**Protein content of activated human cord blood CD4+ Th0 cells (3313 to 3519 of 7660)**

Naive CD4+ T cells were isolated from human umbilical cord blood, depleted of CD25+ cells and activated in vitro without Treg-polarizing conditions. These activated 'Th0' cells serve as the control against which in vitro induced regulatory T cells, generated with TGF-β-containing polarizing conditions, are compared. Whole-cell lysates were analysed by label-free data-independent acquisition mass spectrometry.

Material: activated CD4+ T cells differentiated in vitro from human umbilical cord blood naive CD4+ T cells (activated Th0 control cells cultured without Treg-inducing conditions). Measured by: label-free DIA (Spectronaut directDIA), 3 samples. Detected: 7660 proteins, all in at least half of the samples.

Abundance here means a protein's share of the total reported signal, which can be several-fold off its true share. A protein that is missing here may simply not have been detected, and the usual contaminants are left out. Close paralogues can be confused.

TRMT2A (tRNA (uracil-5-)-methyltransferase homolog A): 14 ppm; AKR1A1 (Aldo-keto reductase family 1 member A1): 14 ppm; CALM1/CALM2/CALM3 (Calmodulin-1): 14 ppm; CPD (Carboxypeptidase D): 14 ppm; CYB561A3 (Lysosomal membrane ascorbate-dependent ferrireductase CYB561A3): 14 ppm; TRMT6 (tRNA (adenine(58)-N(1))-methyltransferase non-catalytic subunit TRM6): 14 ppm; TWF2 (Twinfilin-2): 14 ppm; PPP1R7 (Protein phosphatase 1 regulatory subunit 7): 14 ppm; POLR2J (DNA-directed RNA polymerase II subunit RPB11-a): 14 ppm; SLC25A42 (Mitochondrial coenzyme A transporter SLC25A42): 14 ppm; GPS1 (COP9 signalosome complex subunit 1): 14 ppm; KIDINS220 (Kinase D-interacting substrate of 220 kDa): 14 ppm; CEP135 (Centrosomal protein of 135 kDa): 14 ppm.
DUS3L (tRNA-dihydrouridine(47) synthase [NAD(P)(+)]-like): 14 ppm; TMBIM1 (Protein lifeguard 3): 14 ppm; NUCB2 (Nucleobindin-2): 14 ppm; ALG8 (Dolichyl pyrophosphate Glc1Man9GlcNAc2 alpha-1,3-glucosyltransferase): 14 ppm; APOBEC3F (DNA dC->dU-editing enzyme APOBEC-3F): 14 ppm; PFKL (ATP-dependent 6-phosphofructokinase, liver type): 14 ppm; PNPLA4 (Patatin-like phospholipase domain-containing protein 4): 14 ppm; ABI1 (Abl interactor 1): 14 ppm; FBXO38 (F-box only protein 38): 14 ppm; EXD2 (Exonuclease 3'-5' domain-containing protein 2): 14 ppm; PTBP2 (Polypyrimidine tract-binding protein 2): 14 ppm; EMSY (BRCA2-interacting transcriptional repressor EMSY): 14 ppm; SV2A (Synaptic vesicle glycoprotein 2A): 14 ppm.
TMEM223 (Transmembrane protein 223): 14 ppm; KIF4A (Chromosome-associated kinesin KIF4A): 14 ppm; EDEM1 (ER degradation-enhancing alpha-mannosidase-like protein 1): 14 ppm; ARHGAP17 (Rho GTPase-activating protein 17): 14 ppm; MRPL33 (Large ribosomal subunit protein bL33m): 14 ppm; ZNF512B (Zinc finger protein 512B): 14 ppm; TYW1 (S-adenosyl-L-methionine-dependent tRNA 4-demethylwyosine synthase TYW1): 14 ppm; RNF113A (E3 ubiquitin-protein ligase RNF113A): 14 ppm; RAB3GAP2 (Rab3 GTPase-activating protein non-catalytic subunit): 14 ppm; AP1G1 (AP-1 complex subunit gamma-1): 14 ppm; RHBDD2 (Rhomboid domain-containing protein 2): 14 ppm; SSU72 (RNA polymerase II subunit A C-terminal domain phosphatase SSU72): 14 ppm; CNOT6L (CCR4-NOT transcription complex subunit 6-like): 14 ppm.
PLIN2 (Perilipin-2): 14 ppm; TMEM222 (Transmembrane protein 222): 14 ppm; ANAPC5 (Anaphase-promoting complex subunit 5): 14 ppm; NABP2 (SOSS complex subunit B1): 14 ppm; PTMA (Prothymosin alpha): 14 ppm; MAN2A2 (Alpha-mannosidase 2x): 14 ppm; POFUT1 (GDP-fucose protein O-fucosyltransferase 1): 14 ppm; RAB24 (Ras-related protein Rab-24): 14 ppm; NOL12 (Nucleolar protein 12): 14 ppm; DACH2 (Dachshund homolog 2): 14 ppm; RNF170 (E3 ubiquitin-protein ligase RNF170): 14 ppm; CAMLG (Guided entry of tail-anchored proteins factor CAMLG): 14 ppm; TUBA3C/TUBA3D (Tubulin alpha-3C chain): 14 ppm.
CHD1L (Chromodomain-helicase-DNA-binding protein 1-like): 14 ppm; SNX20 (Sorting nexin-20): 14 ppm; CDK5RAP1 (Mitochondrial tRNA methylthiotransferase CDK5RAP1): 14 ppm; FNDC3A (Fibronectin type-III domain-containing protein 3A): 14 ppm; TSPAN14 (Tetraspanin-14): 14 ppm; POLE (DNA polymerase epsilon catalytic subunit A): 14 ppm; CDCP1 (CUB domain-containing protein 1): 14 ppm; SCML2 (Sex comb on midleg-like protein 2): 14 ppm; WDHD1 (WD repeat and HMG-box DNA-binding protein 1): 14 ppm; MTNAP1 (Mitochondrial nucleoid-associated protein 1): 14 ppm; NDFIP2 (NEDD4 family-interacting protein 2): 14 ppm; ERGIC3 (Endoplasmic reticulum-Golgi intermediate compartment protein 3): 14 ppm; DOLK (Dolichol kinase): 14 ppm.
DECR2 (Peroxisomal 2,4-dienoyl-CoA reductase [(3E)-enoyl-CoA-producing]): 14 ppm; CDC45 (Cell division control protein 45 homolog): 14 ppm; APTX (Aprataxin): 14 ppm; SBDS (Ribosome maturation protein SBDS): 14 ppm; TMC8 (Transmembrane channel-like protein 8): 14 ppm; SCYL3 (Protein-associating with the carboxyl-terminal domain of ezrin): 14 ppm; LAT (Linker for activation of T-cells family member 1): 14 ppm; TCF25 (Ribosome quality control complex subunit TCF25): 14 ppm; ATPAF2 (ATP synthase mitochondrial F1 complex assembly factor 2): 14 ppm; FBXO28 (F-box only protein 28): 14 ppm; CLK4 (Dual specificity protein kinase CLK4): 14 ppm; SLC20A2 (Sodium-dependent phosphate transporter 2): 14 ppm; MT-CO1 (Cytochrome c oxidase subunit 1): 14 ppm.
PSAP (Prosaposin): 14 ppm; SLC44A1 (Choline transporter-like protein 1): 14 ppm; DYNLRB2/DYNLRB1 (Dynein light chain roadblock-type 2): 14 ppm; TRIM24 (Transcription intermediary factor 1-alpha): 14 ppm; TENT2 (Poly(A) RNA polymerase GLD2): 14 ppm; UGCG (Ceramide glucosyltransferase): 14 ppm; PPP1R12A (Protein phosphatase 1 regulatory subunit 12A): 14 ppm; LSM14B (Protein LSM14 homolog B): 14 ppm; JAK2 (Tyrosine-protein kinase JAK2): 14 ppm; ATL2 (Atlastin-2): 14 ppm; CD9 (CD9 antigen): 14 ppm; PAG1 (Phosphoprotein associated with glycosphingolipid-enriched microdomains 1): 14 ppm; PTP4A2 (Protein tyrosine phosphatase type IVA 2): 14 ppm.
STAM2 (Signal transducing adapter molecule 2): 14 ppm; MYG1 (MYG1 exonuclease): 14 ppm; LYRM4 (LYR motif-containing protein 4): 14 ppm; SLC4A1AP (Kanadaptin): 14 ppm; TMEM126B (Complex I assembly factor TMEM126B, mitochondrial): 14 ppm; ATP2B4 (Plasma membrane calcium-transporting ATPase 4): 14 ppm; KMT5C (Histone-lysine N-methyltransferase KMT5C): 13 ppm; LRRFIP1 (Leucine-rich repeat flightless-interacting protein 1): 13 ppm; PGM2 (Phosphopentomutase): 13 ppm; PAXIP1 (PAX-interacting protein 1): 13 ppm; CEP43 (Centrosomal protein 43): 13 ppm; CEP250 (Centrosome-associated protein CEP250): 13 ppm; NAGPA (N-acetylglucosamine-1-phosphodiester alpha-N-acetylglucosaminidase): 13 ppm.
PET100 (Protein PET100 homolog, mitochondrial): 13 ppm; DGLUCY (D-glutamate cyclase, mitochondrial): 13 ppm; BCOR (BCL-6 corepressor): 13 ppm; PITPNB (Phosphatidylinositol transfer protein beta isoform): 13 ppm; TUBB6 (Tubulin beta-6 chain): 13 ppm; SGTA (Small glutamine-rich tetratricopeptide repeat-containing protein alpha): 13 ppm; GUK1 (Guanylate kinase): 13 ppm; SERINC1 (Serine incorporator 1): 13 ppm; EIF2AK3 (Eukaryotic translation initiation factor 2-alpha kinase 3): 13 ppm; HINT3 (Adenosine 5'-monophosphoramidase HINT3): 13 ppm; OIP5 (Protein Mis18-beta): 13 ppm; ISG15 (Ubiquitin-like protein ISG15): 13 ppm; RCE1 (CAAX prenyl protease 2): 13 ppm.
PGM1 (Phosphoglucomutase-1): 13 ppm; AKAP8L (A-kinase anchor protein 8-like): 13 ppm; ATP13A3 (Polyamine-transporting ATPase 13A3): 13 ppm; TRIM59 (Tripartite motif-containing protein 59): 13 ppm; MYO19 (Unconventional myosin-XIX): 13 ppm; BLMH (Bleomycin hydrolase): 13 ppm; CAAP1 (Caspase activity and apoptosis inhibitor 1): 13 ppm; ZNF281 (Zinc finger protein 281): 13 ppm; MRPS12 (Small ribosomal subunit protein uS12m): 13 ppm; GFPT1 (Glutamine--fructose-6-phosphate aminotransferase [isomerizing] 1): 13 ppm; RHEB (GTP-binding protein Rheb): 13 ppm; APP (Amyloid-beta precursor protein): 13 ppm; TOLLIP (Toll-interacting protein): 13 ppm.
DHRS13 (Dehydrogenase/reductase SDR family member 13): 13 ppm; UBR5 (E3 ubiquitin-protein ligase UBR5): 13 ppm; JTB (Protein JTB): 13 ppm; VEZT (Vezatin): 13 ppm; GPR108 (Protein GPR108): 13 ppm; MTG1 (Mitochondrial ribosome-associated GTPase 1): 13 ppm; BCL2A1 (Bcl-2-related protein A1): 13 ppm; MED4 (Mediator of RNA polymerase II transcription subunit 4): 13 ppm; GSPT2 (Eukaryotic peptide chain release factor GTP-binding subunit ERF3B): 13 ppm; PTDSS2 (Phosphatidylserine synthase 2): 13 ppm; LYRM2 (LYR motif-containing protein 2): 13 ppm; DYNLL2 (Dynein light chain 2, cytoplasmic): 13 ppm; HSPBP1 (Hsp70-binding protein 1): 13 ppm.
UGP2 (UTP--glucose-1-phosphate uridylyltransferase): 13 ppm; MTERF3 (Transcription termination factor 3, mitochondrial): 13 ppm; RBPJ (Recombining binding protein suppressor of hairless): 13 ppm; MED1 (Mediator of RNA polymerase II transcription subunit 1): 13 ppm; ZGPAT (Zinc finger CCCH-type with G patch domain-containing protein): 13 ppm; GRPEL2 (GrpE protein homolog 2, mitochondrial): 13 ppm; TRIM56 (E3 ubiquitin-protein ligase TRIM56): 13 ppm; PRPSAP2 (Phosphoribosyl pyrophosphate synthase-associated protein 2): 13 ppm; DNPEP (Aspartyl aminopeptidase): 13 ppm; AGO3 (Protein argonaute-3): 13 ppm; LCP2 (Lymphocyte cytosolic protein 2): 13 ppm; DMAC2L (ATP synthase subunit s, mitochondrial): 13 ppm; UNC45A (Protein unc-45 homolog A): 13 ppm.
AHCYL1 (S-adenosylhomocysteine hydrolase-like protein 1): 13 ppm; SLC25A44 (Solute carrier family 25 member 44): 13 ppm; PARP14 (Protein mono-ADP-ribosyltransferase PARP14): 13 ppm; MICAL2 ([F-actin]-monooxygenase MICAL2): 13 ppm; MEPCE (7SK snRNA methylphosphate capping enzyme): 13 ppm; OTUB1 (Ubiquitin thioesterase OTUB1): 13 ppm; USP9X (Ubiquitin carboxyl-terminal hydrolase 9X): 13 ppm; PRR3 (Proline-rich protein 3): 13 ppm; SLC6A6 (Sodium- and chloride-dependent taurine transporter): 13 ppm; RFX5 (DNA-binding protein RFX5): 13 ppm; LAMB3 (Laminin subunit beta-3): 13 ppm; UQCC3 (Ubiquinol-cytochrome-c reductase complex assembly factor 3): 13 ppm; MBD3 (Methyl-CpG-binding domain protein 3): 13 ppm.
ATP1A2 (Sodium/potassium-transporting ATPase subunit alpha-2): 13 ppm; SYS1 (Protein SYS1 homolog): 13 ppm; VTI1A (Vesicle transport through interaction with t-SNAREs homolog 1A): 13 ppm; C2orf49 (Ashwin): 13 ppm; ALG9 (Alpha-1,2-mannosyltransferase ALG9): 13 ppm; FAHD1 (Oxaloacetate tautomerase FAHD1, mitochondrial): 13 ppm; IMPDH1 (Inosine-5'-monophosphate dehydrogenase 1): 13 ppm; B3GNT2 (N-acetyllactosaminide beta-1,3-N-acetylglucosaminyltransferase 2): 13 ppm; RGS10 (Regulator of G-protein signaling 10): 13 ppm; FGD3 (FYVE, RhoGEF and PH domain-containing protein 3): 13 ppm; GLB1 (Beta-galactosidase): 13 ppm; ARFGAP2 (ADP-ribosylation factor GTPase-activating protein 2): 13 ppm; STEEP1 (STING ER exit protein): 13 ppm.
DCTPP1 (dCTP pyrophosphatase 1): 13 ppm; CRLF3 (Cytokine receptor-like factor 3): 13 ppm; ACACA (Acetyl-CoA carboxylase 1): 13 ppm; ACAP1 (Arf-GAP with coiled-coil, ANK repeat and PH domain-containing protein 1): 13 ppm; OSGEPL1 (tRNA N6-adenosine threonylcarbamoyltransferase, mitochondrial): 13 ppm; TMEM68 (DGAT1/2-independent enzyme synthesizing storage lipids): 13 ppm; TMEM59 (Transmembrane protein 59): 13 ppm; MCAM (Cell surface glycoprotein MUC18): 13 ppm; IL21R (Interleukin-21 receptor): 13 ppm; MAP7D1 (MAP7 domain-containing protein 1): 13 ppm; ZC3H7B (Zinc finger CCCH domain-containing protein 7B): 13 ppm; SLC15A4 (Solute carrier family 15 member 4): 13 ppm; PFAS (Phosphoribosylformylglycinamidine synthase): 13 ppm.
CDC20 (Cell division cycle protein 20 homolog): 13 ppm; ESS2 (Splicing factor ESS-2 homolog): 13 ppm; PMVK (Phosphomevalonate kinase): 13 ppm; GGH (Gamma-glutamyl hydrolase): 13 ppm; KCNAB2 (Voltage-gated potassium channel subunit beta-2): 13 ppm; METTL15 (12S rRNA N(4)-cytidine methyltransferase METTL15): 13 ppm; APBB1IP (Amyloid beta A4 precursor protein-binding family B member 1-interacting protein): 13 ppm; PYHIN1 (Pyrin and HIN domain-containing protein 1): 13 ppm; EIF2D (Eukaryotic translation initiation factor 2D): 13 ppm; ERLIN1 (Erlin-1): 13 ppm; C1GALT1C1 (C1GALT1-specific chaperone 1): 13 ppm; SLC4A2 (Anion exchange protein 2): 13 ppm.